**Nucleotides and related metabolites in white adipose tissue of sedentary adult male F344 rats**

This sample is white adipose tissue from male Fischer 344 rats that were roughly six months old at the start of the study and kept sedentary for eight weeks. They were the controls for a group trained on a treadmill at about 70% of maximal oxygen uptake, and they stood on a stationary treadmill for 15 minutes a day, five days a week. A targeted assay quantified purine and pyrimidine nucleotides, their bases and nucleosides, sugar nucleotides and redox cofactors.

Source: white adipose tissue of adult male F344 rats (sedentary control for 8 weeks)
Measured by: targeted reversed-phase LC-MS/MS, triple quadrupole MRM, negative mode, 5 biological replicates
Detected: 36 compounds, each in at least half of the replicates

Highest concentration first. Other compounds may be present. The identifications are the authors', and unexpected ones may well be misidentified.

rank	metabolite	detected_in
1	ATP	5/5
2	ADP	5/5
3	AMP	5/5
4	NAD+	5/5
5	Adenine	5/5
6	UDP-galactose	5/5
7	UTP	5/5
8	GTP	5/5
9	UMP	5/5
10	GDP	5/5
11	CTP	5/5
12	NADP+	5/5
13	UDP	5/5
14	GMP	5/5
15	CMP	5/5
16	IMP	5/5
17	Hypoxanthine	5/5
18	GDP-mannose	5/5
19	ADP-ribose	5/5
20	CDP	5/5
21	Guanosine	5/5
22	NADPH	3/5
23	NMN	5/5
24	PRPP	5/5
25	S-AMP	5/5
26	NADH	4/5
27	dCTP	5/5
28	5'-Methylthioadenosine	5/5
29	S-Adenosylhomocysteine	5/5
30	Guanine	4/5
31	dTTP	5/5
32	dATP	5/5
33	XMP	5/5
34	NaMN	5/5
35	AICAR	4/5
36	ZMP	3/5

The adenine nucleotides ATP, ADP and AMP lead the list, followed by NAD+, adenine and UDP-galactose, a sugar nucleotide used in glycosylation. NADP+ is measured well above NADPH, and NAD+ far above NADH. These oxidised-to-reduced ratios and the relative amounts of ADP and AMP can shift during tissue handling and extraction, so they are best read with care.